**Small molecules in feces of germ-free Swiss Webster mice**

Feces were collected from adult male germ-free Swiss Webster mice raised in sterile isolators on standard chow, serving as uncolonized controls for a defined-community experiment. Without gut microbes, the feces reflect diet and host secretions only. Metabolites were measured by reversed-phase LC-MS in positive mode and matched to authentic standards; names joined by 'or' are unresolved isomers.

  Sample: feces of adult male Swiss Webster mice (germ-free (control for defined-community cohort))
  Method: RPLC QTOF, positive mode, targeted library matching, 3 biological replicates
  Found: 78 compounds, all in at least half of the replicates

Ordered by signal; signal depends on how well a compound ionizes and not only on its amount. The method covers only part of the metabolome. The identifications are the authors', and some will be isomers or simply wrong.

Proline; Phenylalanine; Choline; Allo-isoleucine or Isoleucine; Methylnicotinic acid; Tyrosine; Hexose phosphate; Glutamic acid or N-Methyl-aspartic acid; Creatinine; Glutamine; Arginine; Tryptophan; Methionine; Creatine; Asparagine; 1-Aminocyclopropane-1-carboxylic acid; 4-Hydroxyproline or 5-Aminolevulinic acid; 1,6-Anhydroglucose; Serine; Guanosine; Aspartic acid; Lysine; Glycerophosphocholine; Betaine; Histidine; Pyroglutamic acid; O-Acetylserine; Maltotriose or Raffinose.
Inosine; Sphinganine; 4-Guanidinobutanoic acid; Carnitine; Cinnamoylglycine; Nicotinamide; Galactitol or Mannitol; N6,N6,N6-Trimethyllysine; Methyl indole-3-acetate; Cytidine; Pyridoxamine; Palmitic acid; Uridine; 3-Hydroxypropionic acid; Disaccharide; Hexosamine; 5'-Methylthioadenosine; 1-Methyladenosine; Allantoin; Rhamnose or Fucose; N-Acetylmethionine; Trigonelline; Adenosine; 3-Hydroxy-2-methyl-4-pyrone; Gluconolactone or Gulonic acid gamma-lactone; Hexose; Taurine; Homocitrulline.
1-Methylnicotinamide; Thymidine; Deoxycytidine; Acetylcarnitine; 5-Hydroxytryptophan; Amino(4-hydroxycyclohexyl)acetic acid; Propyl gallate; Pyridoxine; 8-Hydroxyquinoline; Azelaic acid; 1,5,6,7-Tetrahydro-4H-indol-4-one; Gallic acid; 4-Pyridoxic acid; Isovalerylglycine; Kynurenic acid; Syringic acid; Dihydrouracil; Tyramine; MG 14:0; 3-Methyladenine; p-Coumaric acid; Citric acid: found in 2 of 3.

Free amino acids such as proline, phenylalanine, isoleucine and tyrosine rank high, along with choline, as expected when no microbes consume them.